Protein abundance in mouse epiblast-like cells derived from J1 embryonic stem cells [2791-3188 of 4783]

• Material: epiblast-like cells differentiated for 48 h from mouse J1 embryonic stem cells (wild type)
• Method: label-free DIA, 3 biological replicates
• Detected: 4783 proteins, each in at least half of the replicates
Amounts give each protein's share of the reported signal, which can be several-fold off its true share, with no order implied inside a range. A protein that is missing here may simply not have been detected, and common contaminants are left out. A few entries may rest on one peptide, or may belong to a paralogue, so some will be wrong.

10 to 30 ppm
• 2310022A10Rik, Uncharacterized protein C19orf47 homolog
• 3110009E18Rik, UPF0538 protein C2orf76 homolog
• 4931406C07Rik, Ester hydrolase C11orf54 homolog
• Aaas, Aladin
• Aars2, Alanine--tRNA ligase, mitochondrial
• Abraxas2, BRISC complex subunit Abraxas 2
• Acaa2, 3-ketoacyl-CoA thiolase, mitochondrial
• Acad9, Complex I assembly factor ACAD9, mitochondrial
• Acads, Short-chain specific acyl-CoA dehydrogenase, mitochondrial
• Acat1, Acetyl-CoA acetyltransferase, mitochondrial
• Acot13, Acyl-coenzyme A thioesterase 13
• Actr5, Actin-related protein 5
• Agfg1, Arf-GAP domain and FG repeat-containing protein 1
• Aip, AH receptor-interacting protein
• Aldh16a1, Aldehyde dehydrogenase family 16 member A1
• Aldh3a2, Aldehyde dehydrogenase family 3 member A2
• Aldh4a1, Delta-1-pyrroline-5-carboxylate dehydrogenase, mitochondrial
• Anapc1, Anaphase-promoting complex subunit 1
• Ankle2, Ankyrin repeat and LEM domain-containing protein 2
• Ankmy2, Ankyrin repeat and MYND domain-containing protein 2
• Ankrd17, Ankyrin repeat domain-containing protein 17
• Ap3m1, AP-3 complex subunit mu-1
• Apaf1, Apoptotic protease-activating factor 1
• Apeh, Acylamino-acid-releasing enzyme
• Apmap, Adipocyte plasma membrane-associated protein
• Apobec3, DNA dC->dU-editing enzyme APOBEC-3
• Apoe, Apolipoprotein E
• Apool, MICOS complex subunit Mic27
• Arhgap35, Rho GTPase-activating protein 35
• Arhgef7, Rho guanine nucleotide exchange factor 7
• Arl6, ADP-ribosylation factor-like protein 6
• Atl3, Atlastin-3
• Atpaf1, ATP synthase mitochondrial F1 complex assembly factor 1
• Atrx, Transcriptional regulator ATRX
• Atxn2, Ataxin-2
• Atxn3, Ataxin-3
• Basp1, Brain acid soluble protein 1
• Bcas3, BCAS3 microtubule associated cell migration factor
• Bcl10, B-cell lymphoma/leukemia 10
• Bdh1, D-beta-hydroxybutyrate dehydrogenase, mitochondrial
• Bid, BH3-interacting domain death agonist
• Bod1l, Biorientation of chromosomes in cell division protein 1-like 1
• Brd3, Bromodomain-containing protein 3
• Calr4, Calreticulin
• Capg, Macrophage-capping protein
• Casc3, Protein CASC3
• Cast, Calpastatin
• Ccdc12, Coiled-coil domain-containing protein 12
• Ccdc43, Coiled-coil domain-containing protein 43
• Ccnh, Cyclin-H
• Cdk17, Cyclin-dependent kinase 17
• Cdk2ap2, Cyclin-dependent kinase 2-associated protein 2
• Cdyl, Chromodomain Y-like protein
• Cemip2, Cell surface hyaluronidase
• Cep162, Centrosomal protein of 162 kDa
• Cep170b, Centrosomal protein of 170 kDa protein B
• Cetn2, Centrin-2
• Chd1, Chromodomain-helicase-DNA-binding protein 1
• Chd8, Chromodomain-helicase-DNA-binding protein 8
• Chtop, Chromatin target of PRMT1 protein
• Ciao2b, Cytosolic iron-sulfur assembly component 2B
• Cip2a, Protein CIP2A
• Cisd2, CDGSH iron-sulfur domain-containing protein 2
• Ckap4, Cytoskeleton-associated protein 4
• Clasp1, CLIP-associating protein 1
• Clasp2, CLIP-associating protein 2
• Clp1, Polyribonucleotide 5'-hydroxyl-kinase Clp1
• Cltb, Clathrin light chain B
• Cmtr1, Cap-specific mRNA (nucleoside-2'-O-)-methyltransferase 1
• Cnot10, CCR4-NOT transcription complex subunit 10
• Cnot11, CCR4-NOT transcription complex subunit 11
• Cog4, Conserved oligomeric Golgi complex subunit 4
• Commd10, COMM domain-containing protein 10
• Commd8, COMM domain-containing protein 8
• Cope, Coatomer subunit epsilon
• Copg2, Coatomer subunit gamma-2
• Coprs, Coordinator of PRMT5 and differentiation stimulator
• Cops3, COP9 signalosome complex subunit 3
• Cpne1, Copine-1
• Cpox, Oxygen-dependent coproporphyrinogen-III oxidase, mitochondrial
• Crabp1, Cellular retinoic acid-binding protein 1
• Cript, Cysteine-rich PDZ-binding protein
• Crk, Adapter molecule crk
• Crot, Peroxisomal carnitine O-octanoyltransferase
• Csad, Cysteine sulfinic acid decarboxylase
• Csnk1d, Casein kinase I isoform delta
• Ctdspl2, CTD small phosphatase-like protein 2
• Dcaf7, DDB1- and CUL4-associated factor 7
• Dcaf8, DDB1- and CUL4-associated factor 8
• Dctn3, Dynactin subunit 3
• Ddx54, ATP-dependent RNA helicase DDX54
• Decr1, 2,4-dienoyl-CoA reductase [(3E)-enoyl-CoA-producing], mitochondrial
• Dhdh, Trans-1,2-dihydrobenzene-1,2-diol dehydrogenase
• Dhrs4, Dehydrogenase/reductase SDR family member 4
• Dhx29, ATP-dependent RNA helicase DHX29
• Dhx30, ATP-dependent RNA helicase DHX30
• Dhx8, ATP-dependent RNA helicase DHX8
• Dlgap4, Disks large-associated protein 4
• Dna2, DNA replication ATP-dependent helicase/nuclease DNA2
• Dnajc3, DnaJ homolog subfamily C member 3
• Dus2, tRNA-dihydrouridine(20) synthase [NAD(P)+]-like
• Dusp3, Dual specificity protein phosphatase 3
• Eaf1, ELL-associated factor 1
• Ecpas, Proteasome adapter and scaffold protein ECM29
• Efl1, Elongation factor-like GTPase 1
• Ehmt1, Histone-lysine N-methyltransferase EHMT1
• Eif2s3y, Eukaryotic translation initiation factor 2 subunit 3, Y-linked
• Elmo2, Engulfment and cell motility protein 2
• Eml2, Echinoderm microtubule-associated protein-like 2
• Endog, Endonuclease G, mitochondrial
• Eppk1, Epiplakin
• Ercc6l, DNA excision repair protein ERCC-6-like
• Espl1, Separin
• Exoc7, Exocyst complex component 7
• Exosc7, Exosome complex exonuclease RRP42
• Eya3, Eyes absent homolog
• Fabp3, Fatty acid-binding protein, heart
• Fads2, Acyl-CoA 6-desaturase
• Fbxo22, F-box only protein 22
• Fech, Ferrochelatase, mitochondrial
• Fgd1, FYVE, RhoGEF and PH domain-containing protein 1
• Fis1, Mitochondrial fission 1 protein
• Fkbp10, Peptidyl-prolyl cis-trans isomerase FKBP10
• Fkbp2, Peptidyl-prolyl cis-trans isomerase FKBP2
• Folr1, Folate receptor alpha
• Foxd3, Forkhead box protein D3
• Foxp4, Forkhead box protein P4
• Fyttd1, UAP56-interacting factor
• Fzd7/Fzd2, Frizzled-7
• Gabarapl2, Gamma-aminobutyric acid receptor-associated protein-like 2
• Gatad2b, Transcriptional repressor p66-beta
• Gfpt1, Glutamine--fructose-6-phosphate aminotransferase [isomerizing] 1
• Gga1, ADP-ribosylation factor-binding protein GGA1
• Ghitm, Growth hormone-inducible transmembrane protein
• Gid8, Glucose-induced degradation protein 8 homolog
• Gk, Glycerol kinase
• Gltp, Glycolipid transfer protein
• Gnl2, Nucleolar GTP-binding protein 2
• Gpd1l, Glycerol-3-phosphate dehydrogenase 1-like protein
• Grcc10, Protein C10
• Grk2, Beta-adrenergic receptor kinase 1
• Gstm3, Glutathione S-transferase Mu 3
• Gstz1, Maleylacetoacetate isomerase
• Gtf2h1, General transcription factor IIH subunit 1
• Haus5, HAUS augmin-like complex subunit 5
• Hbs1l, HBS1-like protein
• Hebp1, Heme-binding protein 1
• Hint2, Adenosine 5'-monophosphoramidase HINT2
• Hip1, Huntingtin-interacting protein 1
• Hirip3, HIRA-interacting protein 3
• Hmgn5, High mobility group nucleosome-binding domain-containing protein 5
• Hnrnph2, Heterogeneous nuclear ribonucleoprotein H2
• Htatsf1, 17S U2 SnRNP complex component HTATSF1
• Hus1, Checkpoint protein HUS1
• Hypk, Huntingtin-interacting protein K
• Ifitm3, Interferon-induced transmembrane protein 3
• Igf2bp2, Insulin-like growth factor 2 mRNA-binding protein 2
• Igfbp2, Insulin-like growth factor-binding protein 2
• Ina, Alpha-internexin
• Ints12, Integrator complex subunit 12
• IntS13, Integrator complex subunit 13
• Ints9, Integrator complex subunit 9
• Jade1, Protein Jade-1
• Kat8, Histone acetyltransferase KAT8
• Katna1, Katanin p60 ATPase-containing subunit A1
• Kdm3b, Lysine-specific demethylase 3B
• Kdm5b, Lysine-specific demethylase 5B
• Kif1a, Kinesin-like protein KIF1A
• Krt8, Keratin, type II cytoskeletal 8
• Lamb1, Laminin subunit beta-1
• Lgals3, Galectin-3
• Lhpp, Phospholysine phosphohistidine inorganic pyrophosphate phosphatase
• Lire1, LINE-1 retrotransposable element ORF1 protein
• Lpcat3, Lysophospholipid acyltransferase 5
• Lrrc57, Leucine-rich repeat-containing protein 57
• Lrrfip1, Leucine-rich repeat flightless-interacting protein 1
• Ltv1, Protein LTV1 homolog
• Lypla2, Acyl-protein thioesterase 2
• Lyplal1, Lysophospholipase-like protein 1
• Lyrm4, LYR motif-containing protein 4
• Macroh2a2, Core histone macro-H2A.2
• Map2k7, Dual specificity mitogen-activated protein kinase kinase 7
• Map3k4, Mitogen-activated protein kinase kinase kinase 4
• Map7, Ensconsin
• Mapk7, Mitogen-activated protein kinase 7
• Maz, Myc-associated zinc finger protein
• Mcm3ap, Germinal-center associated nuclear protein
• Med1, Mediator of RNA polymerase II transcription subunit 1
• Med22, Mediator of RNA polymerase II transcription subunit 22
• Med23, Mediator of RNA polymerase II transcription subunit 23
• Med8, Mediator of RNA polymerase II transcription subunit 8
• Melk, Maternal embryonic leucine zipper kinase
• Mlec, Malectin
• Mob1b/Mob1a, MOB kinase activator 1B
• Mpst, 3-mercaptopyruvate sulfurtransferase
• Mri1, Methylthioribose-1-phosphate isomerase
• Mrpl14, Large ribosomal subunit protein uL14m
• Mrpl16, Large ribosomal subunit protein uL16m
• Mrpl19, Large ribosomal subunit protein bL19m
• Mrpl24, Large ribosomal subunit protein uL24m
• Mrpl28, Large ribosomal subunit protein bL28m
• Mrpl39, Large ribosomal subunit protein mL39
• Mrpl41, Large ribosomal subunit protein mL41
• Mrpl54, Large ribosomal subunit protein mL54
• Mrpl58, Large ribosomal subunit protein mL62
• Mrpl9, Large ribosomal subunit protein bL9m
• Mrps14, Small ribosomal subunit protein uS14m
• Mrps18c, Small ribosomal subunit protein bS18m
• Mrps2, Small ribosomal subunit protein uS2m
• Mrps31, Small ribosomal subunit protein mS31
• Mrps35, Small ribosomal subunit protein mS35
• Mrps6, Small ribosomal subunit protein bS6m
• Mrps7, Small ribosomal subunit protein uS7m
• Mt1, Metallothionein-1
• Mt2, Metallothionein-2
• Mtch2, Mitochondrial carrier homolog 2
• Mvk, Mevalonate kinase
• N4bp1, NEDD4-binding protein 1
• Nadk2, NAD kinase 2, mitochondrial
• Natd1, Protein NATD1
• Nbn, Nibrin
• Ncaph, Condensin complex subunit 2
• Ncaph2, Condensin-2 complex subunit H2
• Ndc80, Kinetochore protein NDC80 homolog
• Ndufa13, NADH dehydrogenase [ubiquinone] 1 alpha subcomplex subunit 13
• Ndufa3, NADH dehydrogenase [ubiquinone] 1 alpha subcomplex subunit 3
• Ndufb1, NADH dehydrogenase [ubiquinone] 1 beta subcomplex subunit 1
• Nfya, Nuclear transcription factor Y subunit alpha
• Nkrf, NF-kappa-B-repressing factor
• Nme7, Nucleoside diphosphate kinase homolog 7
• Nom1, Nucleolar MIF4G domain-containing protein 1
• Npc2, NPC intracellular cholesterol transporter 2
• Nploc4, Nuclear protein localization protein 4 homolog
• Nt5c3b, 7-methylguanosine phosphate-specific 5'-nucleotidase
• Ntan1, Protein N-terminal asparagine amidohydrolase
• Ntmt1, N-terminal Xaa-Pro-Lys N-methyltransferase 1
• Nucks1, Nuclear ubiquitous casein and cyclin-dependent kinase substrate 1
• Nudcd3, NudC domain-containing protein 3
• Nxt1, NTF2-related export protein 1
• Opa1, Dynamin-like GTPase OPA1, mitochondrial
• Orc3, Origin recognition complex subunit 3
• Osbpl11, Oxysterol-binding protein-related protein 11
• Ostc, Oligosaccharyltransferase complex subunit OSTC
• Pacs1, Phosphofurin acidic cluster sorting protein 1
• Pak4, Serine/threonine-protein kinase PAK 4
• Palm, Paralemmin-1
• Pcgf2, Polycomb group RING finger protein 2
• Pdcl3, Phosducin-like protein 3
• Pdhx, Pyruvate dehydrogenase protein X component, mitochondrial
• Pdia5, Protein disulfide-isomerase A5
• Pds5b, Sister chromatid cohesion protein PDS5 homolog B
• Pef1, Peflin
• Pex5, Peroxisomal targeting signal 1 receptor
• Pgam5, Serine/threonine-protein phosphatase PGAM5, mitochondrial
• Pgm1, Phosphoglucomutase-1
• Phf6, PHD finger protein 6
• Pias1, E3 SUMO-protein ligase PIAS1
• Pias4, E3 SUMO-protein ligase PIAS4
• Pimreg, Protein PIMREG
• Pmpca, Mitochondrial-processing peptidase subunit alpha
• Pnn, Pinin
• Pnpo, Pyridoxine-5'-phosphate oxidase
• Pold2, DNA polymerase delta subunit 2
• Polr1a, DNA-directed RNA polymerase I subunit RPA1
• Polr2d, DNA-directed RNA polymerase II subunit RPB4
• Polr2j, DNA-directed RNA polymerase II subunit RPB11
• Polr3f, DNA-directed RNA polymerase III subunit RPC6
• Pom121, Nuclear envelope pore membrane protein POM 121
• Pop4, Ribonuclease P protein subunit p29
• Pop7, Ribonuclease P protein subunit p20
• Ppic, Peptidyl-prolyl cis-trans isomerase C
• Ppp1r2, Protein phosphatase inhibitor 2
• Ppp4r3a, Serine/threonine-protein phosphatase 4 regulatory subunit 3A
• Prkag1, 5'-AMP-activated protein kinase subunit gamma-1
• Prorsd1, Prolyl-tRNA synthetase associated domain-containing protein 1
• Proser1, Proline and serine-rich protein 1
• Prp4k, Serine/threonine-protein kinase PRP4 homolog
• Prrc2b, Protein PRRC2B
• Prune1, Exopolyphosphatase PRUNE1
• Psmb10, Proteasome subunit beta type-10
• Ptbp3, Polypyrimidine tract-binding protein 3
• Pten, Phosphatidylinositol 3,4,5-trisphosphate 3-phosphatase and dual-specificity protein phosphatase PTEN
• Ptgr3, Prostaglandin reductase-3
• Ptpn6, Tyrosine-protein phosphatase non-receptor type 6
• Ptrhd1, Putative peptidyl-tRNA hydrolase PTRHD1
• Pttg1ip, Pituitary tumor-transforming gene 1 protein-interacting protein
• Pum2, Pumilio homolog 2
• Q3TQI7, Splicing factor C9orf78 homolog
• Q3U6N9, UPF0488 protein C8orf33 homolog
• Q80WR5, UPF0688 protein C1orf174 homolog
• Rab11fip1, RAB11 family interacting protein 1 (class I)
• Rab23, Ras-related protein Rab-23
• Rab3gap2, RAB3 GTPase activating protein subunit 2
• Rabggta, Geranylgeranyl transferase type-2 subunit alpha
• Rad51, DNA repair protein RAD51 homolog 1
• Rai14, Ankycorbin
• Rangrf, Ran guanine nucleotide release factor
• Rars2, Probable arginine--tRNA ligase, mitochondrial
• Rbbp9, Serine hydrolase RBBP9
• Rbm27, RNA-binding protein 27
• Rcn2, Reticulocalbin-2
• Relch, RAB11-binding protein RELCH
• Renbp, N-acylglucosamine 2-epimerase
• Rex1bd, Required for excision 1-B domain-containing protein
• Rhot2, Mitochondrial Rho GTPase 2
• Rhpn2, Rhophilin-2
• Riok2, Serine/threonine-protein kinase RIO2
• Riok3, Serine/threonine-protein kinase RIO3
• Riox2, Ribosomal oxygenase 2
• Rnaseh2b, Ribonuclease H2 subunit B
• Rnf113a2, Ring finger protein 113A2
• Rnf181, E3 ubiquitin-protein ligase RNF181
• Rnf40, E3 ubiquitin-protein ligase BRE1B
• Rngtt, mRNA-capping enzyme
• Romo1, Reactive oxygen species modulator 1
• Rpf1, Ribosome production factor 1
• Rpp25, Ribonuclease P protein subunit p25
• Rprd2, Regulation of nuclear pre-mRNA domain-containing protein 2
• Rras2, Ras-related protein R-Ras2
• Rrp8, Ribosomal RNA-processing protein 8
• Rsrc2, Arginine/serine-rich coiled-coil protein 2
• Rtn3, Reticulon-3
• Samm50, Sorting and assembly machinery component 50 homolog
• Sap30bp, SAP30-binding protein
• Sbno1, Protein strawberry notch homolog 1
• Sde2, Splicing regulator SDE2
• Sdf2l1, Stromal cell-derived factor 2-like protein 1
• Sec16a, Protein transport protein Sec16A
• Sec23a, Protein transport protein Sec23A
• Sec24b, SEC24 homolog B, COPII coat complex component
• Sec62, Translocation protein SEC62
• Sephs2, Selenide, water dikinase 2
• Serf1/Serf2, Small EDRK-rich factor 1
• Setd1a, Histone-lysine N-methyltransferase SETD1A
• Sh3gl2, Endophilin-A1
• Six4, Homeobox protein SIX4
• Slc35f2, Solute carrier family 35 member F2
• Slc7a5, Large neutral amino acids transporter small subunit 1
• Slirp, SRA stem-loop-interacting RNA-binding protein, mitochondrial
• Smg9, Nonsense-mediated mRNA decay factor SMG9
• Snapin, SNARE-associated protein Snapin
• Snupn, Snurportin-1
• Snx27, Sorting nexin-27
• Snx6, Sorting nexin-6
• Spcs1, Signal peptidase complex subunit 1
• Spryd4, SPRY domain-containing protein 4
• Srfbp1, Serum response factor-binding protein 1
• Srgap2, SLIT-ROBO Rho GTPase-activating protein 2
• Strn3, Striatin-3
• Tacc3, Transforming acidic coiled-coil-containing protein 3
• Tango6, Transport and Golgi organization protein 6 homolog
• Tbc1d13, TBC1 domain family member 13
• Tbcd, Tubulin-specific chaperone D
• Tbl1x, F-box-like/WD repeat-containing protein TBL1X
• Thada, tRNA (32-2'-O)-methyltransferase regulator THADA
• Thoc3, THO complex subunit 3
• Tipin, TIMELESS-interacting protein
• Tjp3, Tight junction protein ZO-3
• Tmed9, Transmembrane emp24 domain-containing protein 9
• Tmem209, Transmembrane protein 209
• Tmx1, Thioredoxin-related transmembrane protein 1
• Tpd52l1, Tumor protein D53
• Tpmt, Thiopurine S-methyltransferase
• Tprkb, EKC/KEOPS complex subunit Tprkb
• Trappc2l, Trafficking protein particle complex subunit 2-like protein
• Trmt10c, tRNA methyltransferase 10 homolog C
• Trmt2a, tRNA (uracil-5-)-methyltransferase homolog A
• Tsg101, Tumor susceptibility gene 101 protein
• Tsn, Translin
• Tsr1, Pre-rRNA-processing protein TSR1 homolog
• Tuba3a, Tubulin alpha-3 chain
• Tulp3, Tubby-related protein 3
• Ube2q1, Ubiquitin-conjugating enzyme E2 Q1
• Ufd1, Ubiquitin recognition factor in ER-associated degradation protein 1
• Uqcc5, Ubiquinol-cytochrome c reductase complex assembly factor 5
• Uri1, Unconventional prefoldin RPB5 interactor
• Usp4, Ubiquitin carboxyl-terminal hydrolase 4
• Vps72, Vacuolar protein sorting-associated protein 72 homolog
• Vwa5a, von Willebrand factor A domain-containing protein 5A
• Washc3, WASH complex subunit 3
• Washc4, WASH complex subunit 4
• Wbp11, WW domain-binding protein 11
• Wdr26, WD repeat-containing protein 26
• Wdr33, pre-mRNA 3' end processing protein WDR33
• Wdr55, WD repeat-containing protein 55
• Xpnpep3, Xaa-Pro aminopeptidase 3
• Ybx1, Y-box-binding protein 1
• Zc2hc1a, Zinc finger C2HC domain-containing protein 1A
• Zfp345, Zinc finger protein 345
• Zfx, Zinc finger X-chromosomal protein
• Zic3, Zinc finger protein ZIC 3
• Zmat2, Zinc finger matrin-type protein 2
• Zmpste24, CAAX prenyl protease 1 homolog
• Znf281, Zinc finger protein 281
• Znf346, Zinc finger protein 346
• Znf462, Zinc finger protein 462
• Znhit3, Zinc finger HIT domain-containing protein 3
• Zwilch, Protein zwilch